A0A0R0H2V7 – Enoyl reductase (ER) domain-containing protein in Glycine max

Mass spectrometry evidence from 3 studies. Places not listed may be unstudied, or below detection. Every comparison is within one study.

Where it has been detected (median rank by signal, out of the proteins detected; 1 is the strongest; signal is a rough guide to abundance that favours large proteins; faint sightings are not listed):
  alternative protein food | no. 2200 of 4300 (1 study)
  leaf | no. 3000 of 7200 (1 study)
  seed | no. 2400 of 3500 (1 study)